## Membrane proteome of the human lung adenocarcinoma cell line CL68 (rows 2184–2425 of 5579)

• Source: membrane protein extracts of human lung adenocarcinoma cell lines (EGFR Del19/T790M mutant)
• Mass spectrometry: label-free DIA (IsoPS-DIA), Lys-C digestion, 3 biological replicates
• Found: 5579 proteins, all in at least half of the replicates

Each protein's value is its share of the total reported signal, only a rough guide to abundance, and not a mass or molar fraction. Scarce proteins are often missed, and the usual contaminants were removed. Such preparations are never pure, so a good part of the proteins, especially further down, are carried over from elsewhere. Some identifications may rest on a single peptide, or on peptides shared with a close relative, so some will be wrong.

| gene name | protein | share (ppm) | usual location |
| --- | --- | --- | --- |
| HRAS | GTPase HRas | 36 | cell membrane and Golgi |
| MRPS30 | Large ribosomal subunit protein mL65 | 36 | mitochondrion |
| GPT2 | Alanine aminotransferase 2 | 36 |  |
| SYNE2 | Nesprin-2 | 36 | nucleus and sarcoplasmic reticulum membrane |
| PXDN | Peroxidasin homolog | 36 | secreted and extracellular space |
| MYL12B/MYL12A/MYL9 | Myosin regulatory light chain 12B | 36 |  |
| PGM2L1 | Glucose 1,6-bisphosphate synthase | 36 | cytoplasm and cytosol |
| MTOR | Serine/threonine-protein kinase mTOR | 36 | lysosome and endoplasmic reticulum |
| RRP1B | Ribosomal RNA processing protein 1 homolog B | 36 | nucleus and nucleolus |
| GPX1 | Glutathione peroxidase 1 | 36 | cytoplasm and mitochondrion |
| UBE2G2 | Ubiquitin-conjugating enzyme E2 G2 | 36 | endoplasmic reticulum and lipid droplet |
| SLC18B1 | MFS-type transporter SLC18B1 | 36 | cytoplasmic vesicle and secretory vesicle membrane |
| COPB2 | Coatomer subunit beta' | 36 | cytoplasm and cytosol |
| ARG2 | Arginase-2, mitochondrial | 35 | mitochondrion |
| RO60 | RNA-binding protein RO60 | 35 | cytoplasm |
| UQCC2 | Ubiquinol-cytochrome c reductase complex assembly factor 2 | 35 | mitochondrion |
| LYPLA1 | Acyl-protein thioesterase 1 | 35 | cytoplasm and cell membrane |
| ALYREF | THO complex subunit 4 | 35 | nucleus and cytoplasm |
| COQ6 | Ubiquinone biosynthesis monooxygenase COQ6, mitochondrial | 35 | mitochondrion and Golgi |
| ACACA | Acetyl-CoA carboxylase 1 | 35 | cytoplasm and cytosol |
| SMIM22 | Small integral membrane protein 22 | 35 | membrane and late endosome |
| TIMM29 | Mitochondrial import inner membrane translocase subunit Tim29 | 35 | mitochondrion |
| ANK3 | Ankyrin-3 | 35 | cytoplasm and cytoskeleton |
| ABCD4 | Lysosomal cobalamin transporter ABCD4 | 35 | endoplasmic reticulum and lysosome |
| DYSF | Dysferlin | 35 | cell membrane and sarcolemma |
| MMAB | Corrinoid adenosyltransferase MMAB | 35 | mitochondrion |
| EVPL | Envoplakin | 35 | cell junction and desmosome |
| GPAT3 | Glycerol-3-phosphate acyltransferase 3 | 35 | endoplasmic reticulum |
| LAMTOR3 | Ragulator complex protein LAMTOR3 | 35 | late endosome membrane |
| PEX2 | Peroxisome biogenesis factor 2 | 35 | peroxisome |
| SKP1 | S-phase kinase-associated protein 1 | 35 |  |
| ATL2 | Atlastin-2 | 35 | endoplasmic reticulum |
| ITM2B | Integral membrane protein 2B | 35 | Golgi and cell membrane |
| SORT1 | Sortilin | 35 | Golgi and endosome membrane |
| BDH1 | D-beta-hydroxybutyrate dehydrogenase, mitochondrial | 35 | mitochondrion |
| RRS1 | Ribosome biogenesis regulatory protein homolog | 35 | nucleus and nucleolus |
| HINT2 | Adenosine 5'-monophosphoramidase HINT2 | 35 | mitochondrion |
| FOCAD | Focadhesin | 35 | cell junction and focal adhesion |
| RAB36 | Ras-related protein Rab-36 | 35 | Golgi |
| FARP2 | FERM, ARHGEF and pleckstrin domain-containing protein 2 | 35 |  |
| OSTM1 | Osteopetrosis-associated transmembrane protein 1 | 35 | lysosome |
| SLC35A5 | UDP-sugar transporter protein SLC35A5 | 35 | Golgi |
| TMEM9B | Transmembrane protein 9B | 35 | lysosome and early endosome membrane |
| PMPCB | Mitochondrial-processing peptidase subunit beta | 35 | mitochondrion |
| RPS6KA3 | Ribosomal protein S6 kinase alpha-3 | 35 | nucleus and cytoplasm |
| NF1 | Neurofibromin | 35 | nucleus and nucleolus |
| RBM27 | RNA-binding protein 27 | 34 | cytoplasm and nucleus |
| RNF213 | E3 ubiquitin-protein ligase RNF213 | 34 | cytoplasm and cytosol |
| TLR3 | Toll-like receptor 3 | 34 | endoplasmic reticulum and endosome membrane |
| EIF2AK2 | Interferon-induced, double-stranded RNA-activated protein kinase | 34 | cytoplasm and nucleus |
| FH | Fumarate hydratase, mitochondrial | 34 | mitochondrion and cytoplasm |
| TRIP11 | Thyroid receptor-interacting protein 11 | 34 | Golgi and cytoplasm |
| ARAF | Serine/threonine-protein kinase A-Raf | 34 |  |
| NDUFS1 | NADH-ubiquinone oxidoreductase 75 kDa subunit, mitochondrial | 34 | mitochondrion |
| NAV1 | Neuron navigator 1 | 34 | cytoplasm and cytoskeleton |
| MRPL13 | Large ribosomal subunit protein uL13m | 34 | mitochondrion |
| PRKCH | Protein kinase C eta type | 34 | cytoplasm |
| ACOT4 | Peroxisomal succinyl-coenzyme A thioesterase | 34 | peroxisome |
| TXNDC15 | Thioredoxin domain-containing protein 15 | 34 | cell projection and cilium membrane |
| PEX1 | Peroxisomal ATPase PEX1 | 34 | cytoplasm and cytosol |
| BMPR2 | Bone morphogenetic protein receptor type-2 | 34 | cell membrane |
| MRPL49 | Large ribosomal subunit protein mL49 | 34 | mitochondrion |
| CORO1B | Coronin-1B | 34 | cytoplasm and cytoskeleton |
| PODXL2 | Podocalyxin-like protein 2 | 34 | membrane |
| TTC7A | Tetratricopeptide repeat protein 7A | 34 | cytoplasm and cell membrane |
| ERAL1 | GTPase Era, mitochondrial | 34 | mitochondrion |
| HIBADH | 3-hydroxyisobutyrate dehydrogenase, mitochondrial | 34 | mitochondrion |
| DST | Dystonin | 34 | cytoplasm and cytoskeleton |
| DNAJC25 | DnaJ homolog subfamily C member 25 | 34 | membrane |
| CERS1 | Ceramide synthase 1 | 34 | endoplasmic reticulum |
| EMD | Emerin | 34 | nucleus |
| TMEM9 | Proton-transporting V-type ATPase complex assembly regulator TMEM9 | 34 | lysosome and late endosome membrane |
| MYORG | Myogenesis-regulating glycosidase | 34 | nucleus and endoplasmic reticulum |
| AP2A2 | AP-2 complex subunit alpha-2 | 34 | cell membrane and membrane |
| SSBP1 | Single-stranded DNA-binding protein, mitochondrial | 34 | mitochondrion |
| RTRAF | RNA transcription, translation and transport factor protein | 34 | nucleus and cytoplasm |
| ABHD10 | Palmitoyl-protein thioesterase ABHD10, mitochondrial | 34 | mitochondrion |
| TRAPPC5 | Trafficking protein particle complex subunit 5 | 34 | Golgi and endoplasmic reticulum |
| MCFD2 | Multiple coagulation factor deficiency protein 2 | 34 | endoplasmic reticulum and Golgi |
| DCAF7 | DDB1- and CUL4-associated factor 7 | 34 | cytoplasm and nucleus |
| CEACAM1 | Cell adhesion molecule CEACAM1 | 34 | cell membrane and lateral cell membrane |
| UMPS | Uridine 5'-monophosphate synthase | 34 |  |
| CASD1 | N-acetylneuraminate (7)9-O-acetyltransferase | 34 | Golgi |
| PXYLP1 | 2-phosphoxylose phosphatase 1 | 34 | Golgi |
| PDCD6 | Programmed cell death protein 6 | 34 | endoplasmic reticulum and cytoplasmic vesicle |
| VEZT | Vezatin | 34 | cell membrane and cell projection |
| TMEM219 | Insulin-like growth factor-binding protein 3 receptor | 34 | cell membrane |
| ARSK | Arylsulfatase K | 34 | secreted and lysosome |
| HTATSF1 | 17S U2 SnRNP complex component HTATSF1 | 34 | nucleus and chromosome |
| PTDSS2 | Phosphatidylserine synthase 2 | 33 | endoplasmic reticulum |
| EDC4 | Enhancer of mRNA-decapping protein 4 | 33 | cytoplasm and p-body |
| DNAJA3 | DnaJ homolog subfamily A member 3, mitochondrial | 33 | mitochondrion and cytoplasm |
| EIF3I | Eukaryotic translation initiation factor 3 subunit I | 33 | cytoplasm |
| TUBA4A | Tubulin alpha-4A chain | 33 | cytoplasm and cytoskeleton |
| TMEM30B | Cell cycle control protein 50B | 33 | cell membrane |
| ABCA12 | Glucosylceramide transporter ABCA12 | 33 | cytoplasmic vesicle and secretory vesicle membrane |
| DIS3 | Exosome complex exonuclease RRP44 | 33 | cytoplasm and nucleus |
| SRP14 | Signal recognition particle 14 kDa protein | 33 | cytoplasm |
| MYO1E | Unconventional myosin-Ie | 33 | cytoplasm and cytoskeleton |
| GORASP1 | Golgi reassembly-stacking protein 1 | 33 | Golgi and endoplasmic reticulum |
| MFF | Mitochondrial fission factor | 33 | mitochondrion and peroxisome |
| AP3M2 | AP-3 complex subunit mu-2 | 33 | Golgi and cytoplasmic vesicle membrane |
| CPNE8 | Copine-8 | 33 |  |
| MICU2 | Calcium uptake protein 2, mitochondrial | 33 | mitochondrion |
| HMGA1 | High mobility group protein HMG-I/HMG-Y | 33 | nucleus and chromosome |
| GATB | Glutamyl-tRNA(Gln) amidotransferase subunit B, mitochondrial | 33 | mitochondrion |
| TVP23B | Golgi apparatus membrane protein TVP23 homolog B | 33 | membrane |
| RNF13 | E3 ubiquitin-protein ligase RNF13 | 33 | endoplasmic reticulum and late endosome membrane |
| TMTC2 | Protein O-mannosyl-transferase TMTC2 | 33 | membrane and endoplasmic reticulum |
| FADS1 | Acyl-CoA (8-3)-desaturase | 33 | endoplasmic reticulum and mitochondrion |
| SLC26A11 | Sodium-independent sulfate anion transporter | 33 | cell membrane and lysosome |
| MYO18A | Unconventional myosin-XVIIIa | 33 | Golgi and cytoplasm |
| BCAM | Basal cell adhesion molecule | 33 | cell membrane |
| CHCHD1 | Small ribosomal subunit protein mS37 | 33 | mitochondrion and nucleus |
| ZDHHC20 | Palmitoyltransferase ZDHHC20 | 33 | Golgi and cell membrane |
| USP33 | Ubiquitin carboxyl-terminal hydrolase 33 | 33 | cytoplasm and perinuclear region |
| SERPINB5 | Serpin B5 | 33 | secreted and extracellular space |
| PSPH | Phosphoserine phosphatase | 33 | cytoplasm and cytosol |
| ITGB8 | Integrin beta-8 | 33 | cell membrane |
| BCL2L1 | Bcl-2-like protein 1 | 33 | mitochondrion and cytoplasmic vesicle |
| MAT2B | Methionine adenosyltransferase 2 subunit beta | 33 |  |
| MT-ATP8 | ATP synthase F(0) complex subunit 8 | 33 | mitochondrion |
| SEC23A | Protein transport protein Sec23A | 33 | cytoplasmic vesicle and copii-coated vesicle membrane |
| DDX27 | Probable ATP-dependent RNA helicase DDX27 | 33 | nucleus and nucleolus |
| TMEM237 | Transmembrane protein 237 | 32 | membrane and cell projection |
| PSMA2 | Proteasome subunit alpha type-2 | 32 | cytoplasm and nucleus |
| RUVBL2 | RuvB-like 2 | 32 | nucleus and nucleoplasm |
| GSTK1 | Glutathione S-transferase kappa 1 | 32 | peroxisome |
| C3orf33 | Protein C3orf33 | 32 | membrane and secreted |
| NDFIP1 | NEDD4 family-interacting protein 1 | 32 | endosome membrane and Golgi |
| NFXL1 | NF-X1-type zinc finger protein NFXL1 | 32 | membrane |
| ANXA7 | Annexin A7 | 32 |  |
| COL8A1 | Collagen alpha-1(VIII) chain | 32 | secreted and extracellular space |
| EIF4A2 | Eukaryotic initiation factor 4A-II | 32 |  |
| ABCC5 | ATP-binding cassette sub-family C member 5 | 32 | basolateral cell membrane and Golgi |
| SLC44A4 | Choline transporter-like protein 4 | 32 | membrane and apical cell membrane |
| RBP1 | Retinol-binding protein 1 | 32 | cytoplasm and lipid droplet |
| UQCR11 | Cytochrome b-c1 complex subunit 10 | 32 | mitochondrion |
| TIMM23/TIMM23B | Mitochondrial import inner membrane translocase subunit Tim23 | 32 | mitochondrion |
| GALNT5 | Polypeptide N-acetylgalactosaminyltransferase 5 | 32 | Golgi |
| LIFR | Leukemia inhibitory factor receptor | 32 | cell membrane and secreted |
| RHOQ | Rho-related GTP-binding protein RhoQ | 32 | cytoplasm and cell membrane |
| SLC6A6 | Sodium- and chloride-dependent taurine transporter | 32 | cell membrane |
| PCDHB5 | Protocadherin beta-5 | 32 | cell membrane |
| GALNT14 | Polypeptide N-acetylgalactosaminyltransferase 14 | 32 | Golgi |
| PCDH7 | Protocadherin-7 | 32 | cell membrane |
| KIF23 | Kinesin-like protein KIF23 | 32 | nucleus and cytoplasm |
| CLN6 | Ceroid-lipofuscinosis neuronal protein 6 | 32 | endoplasmic reticulum |
| MRPL46 | Large ribosomal subunit protein mL46 | 32 | mitochondrion |
| SLC25A38 | Mitochondrial glycine transporter | 32 | mitochondrion |
| MAP4K4 | Mitogen-activated protein kinase kinase kinase kinase 4 | 32 | cytoplasm |
| AK4 | Adenylate kinase 4, mitochondrial | 32 | mitochondrion |
| TUBB3 | Tubulin beta-3 chain | 32 | cytoplasm and cytoskeleton |
| COX18 | Cytochrome c oxidase assembly protein COX18, mitochondrial | 32 | mitochondrion |
| RPL36A | Large ribosomal subunit protein eL42 | 32 | cytoplasm |
| TGFBR1 | TGF-beta receptor type-1 | 32 | cell membrane and cell junction |
| RHOB | Rho-related GTP-binding protein RhoB | 32 | late endosome membrane and cell membrane |
| MIGA1 | Mitoguardin 1 | 32 | mitochondrion |
| ENPEP | Glutamyl aminopeptidase | 32 | cell membrane |
| DDX10 | Probable ATP-dependent RNA helicase DDX10 | 32 | cytoplasm and nucleus |
| TPM4 | Tropomyosin alpha-4 chain | 32 | cytoplasm and cytoskeleton |
| IFNAR1 | Interferon alpha/beta receptor 1 | 32 | cell membrane and late endosome |
| CLTA | Clathrin light chain A | 32 | cytoplasmic vesicle membrane and membrane |
| LIPA | Lysosomal acid lipase/cholesteryl ester hydrolase | 31 | lysosome |
| PLS3 | Plastin-3 | 31 | cytoplasm |
| PAIP1 | Polyadenylate-binding protein-interacting protein 1 | 31 | cytoplasm |
| SPPL3 | Signal peptide peptidase-like 3 | 31 | endoplasmic reticulum and Golgi |
| LRP11 | Low-density lipoprotein receptor-related protein 11 | 31 | membrane |
| GPC1 | Glypican-1 | 31 | cell membrane and endosome |
| PLXDC2 | Plexin domain-containing protein 2 | 31 | membrane |
| ARPC5L | Actin-related protein 2/3 complex subunit 5-like protein | 31 | cytoplasm and cytoskeleton |
| NEDD8 | Ubiquitin-like protein NEDD8 | 31 | nucleus |
| MRE11 | Double-strand break repair protein MRE11 | 31 | nucleus and chromosome |
| TMEM208 | Transmembrane protein 208 | 31 | endoplasmic reticulum |
| MAP1LC3B2/MAP1LC3B | Microtubule-associated protein 1 light chain 3 beta 2 | 31 | cytoplasmic vesicle and autophagosome membrane |
| ACAA1 | 3-ketoacyl-CoA thiolase, peroxisomal | 31 | peroxisome |
| COTL1 | Coactosin-like protein | 31 | cytoplasm and cytoskeleton |
| EXOC5 | Exocyst complex component 5 | 31 | cytoplasm and midbody |
| ADD3 | Gamma-adducin | 31 | cytoplasm and cytoskeleton |
| EIF3H | Eukaryotic translation initiation factor 3 subunit H | 31 | cytoplasm |
| HLTF | Helicase-like transcription factor | 31 | cytoplasm and nucleus |
| PKP3 | Plakophilin-3 | 31 | nucleus and cell junction |
| EXOC6 | Exocyst complex component 6 | 31 | cytoplasm and perinuclear region |
| P3H1 | Prolyl 3-hydroxylase 1 | 31 | endoplasmic reticulum and secreted |
| MYO19 | Unconventional myosin-XIX | 31 | mitochondrion and cytoplasm |
| PSMA6 | Proteasome subunit alpha type-6 | 31 | cytoplasm and nucleus |
| LRRC8E | Volume-regulated anion channel subunit LRRC8E | 31 | cell membrane and endoplasmic reticulum |
| CHMP1A | Charged multivesicular body protein 1a | 31 | cytoplasm and endosome membrane |
| NFS1 | Cysteine desulfurase | 31 | mitochondrion and cytoplasm |
| GOLPH3 | Golgi phosphoprotein 3 | 31 | Golgi and mitochondrion |
| TMEM59 | Transmembrane protein 59 | 31 | late endosome membrane and lysosome |
| PDZD8 | PDZ domain-containing protein 8 | 31 | endoplasmic reticulum |
| THOC3 | THO complex subunit 3 | 31 | nucleus |
| HMGB1 | High mobility group protein B1 | 31 | nucleus and chromosome |
| UNC45A | Protein unc-45 homolog A | 31 | cytoplasm and perinuclear region |
| RBBP7 | Histone-binding protein RBBP7 | 31 | nucleus |
| STAM2 | Signal transducing adapter molecule 2 | 31 | cytoplasm and early endosome membrane |
| RBM12 | RNA-binding protein 12 | 31 | nucleus |
| BMPR1A | Bone morphogenetic protein receptor type-1A | 31 | cell membrane and cell surface |
| CMAS | N-acylneuraminate cytidylyltransferase | 31 | nucleus |
| PAICS | Bifunctional phosphoribosylaminoimidazole carboxylase/phosphoribosylaminoimidazole succinocarboxamide synthetase | 31 |  |
| USP5 | Ubiquitin carboxyl-terminal hydrolase 5 | 31 | cytoplasm and stress granule |
| AFDN | Afadin | 31 | cell junction and adherens junction |
| TGFBI | Transforming growth factor-beta-induced protein ig-h3 | 31 | secreted and extracellular space |
| SRC | Proto-oncogene tyrosine-protein kinase Src | 31 | cell membrane and mitochondrion |
| TMEM245 | Transmembrane protein 245 | 31 | membrane |
| TJP1 | Tight junction protein 1 | 31 | cell membrane and cell junction |
| GSPT1 | Eukaryotic peptide chain release factor GTP-binding subunit ERF3A | 31 |  |
| CTBP2 | C-terminal-binding protein 2 | 31 | nucleus and synapse |
| ILK | Scaffold protein ILK | 31 | cell junction and focal adhesion |
| NDUFB7 | NADH dehydrogenase [ubiquinone] 1 beta subcomplex subunit 7 | 31 | mitochondrion |
| CSNK1G3 | Casein kinase I isoform gamma-3 | 31 | cytoplasm |
| SLC16A6 | Monocarboxylate transporter 7 | 31 | basolateral cell membrane |
| CAPN2 | Calpain-2 catalytic subunit | 31 | cytoplasm and cell membrane |
| PFN2 | Profilin-2 | 31 | cytoplasm and cytoskeleton |
| MAN2A2 | Alpha-mannosidase 2x | 31 | Golgi |
| SLC29A1 | Equilibrative nucleoside transporter 1 | 30 | basolateral cell membrane and apical cell membrane |
| NIPSNAP1 | Protein NipSnap homolog 1 | 30 | mitochondrion |
| ECI1 | Enoyl-CoA delta isomerase 1, mitochondrial | 30 | mitochondrion |
| PSMD3 | 26S proteasome non-ATPase regulatory subunit 3 | 30 |  |
| ATP13A2 | Polyamine-transporting ATPase 13A2 | 30 | lysosome and late endosome membrane |
| STX17 | Syntaxin-17 | 30 | endoplasmic reticulum and smooth endoplasmic reticulum membrane |
| MBNL1 | Muscleblind-like protein 1 | 30 | nucleus and cytoplasm |
| SLC19A2 | Thiamine transporter 1 | 30 | cell membrane |
| TMEM94 | Transmembrane protein 94 | 30 | endoplasmic reticulum |
| PET100 | Protein PET100 homolog, mitochondrial | 30 | membrane and mitochondrion |
| HMGB3 | High mobility group protein B3 | 30 | nucleus and chromosome |
| ADSL | Adenylosuccinate lyase | 30 |  |
| SPAG4 | Sperm-associated antigen 4 protein | 30 | membrane and cytoplasm |
| TFG | Protein TFG | 30 | endoplasmic reticulum |
| TMC5 | Transmembrane channel-like protein 5 | 30 | membrane |
| ARVCF | Splicing regulator ARVCF | 30 | cell junction and adherens junction |
| CFAP74 | Cilia- and flagella-associated protein 74 | 30 | cytoplasm and cytoskeleton |
| MGAT4B | Alpha-1,3-mannosyl-glycoprotein 4-beta-N-acetylglucosaminyltransferase B | 30 | Golgi |
| FLII | Protein flightless-1 homolog | 30 | nucleus and cytoplasm |
| HPCAL1 | Hippocalcin-like protein 1 | 30 | membrane |
| CHLSN | Protein cholesin | 30 | secreted |
| PSMB5 | Proteasome subunit beta type-5 | 30 | cytoplasm and nucleus |
| TNFAIP2 | Tumor necrosis factor alpha-induced protein 2 | 30 |  |
| HDLBP | Vigilin | 30 | cytoplasm and nucleus |
| CRIP2 | Cysteine-rich protein 2 | 30 |  |
| POMGNT2 | Protein O-linked-mannose beta-1,4-N-acetylglucosaminyltransferase 2 | 30 | endoplasmic reticulum |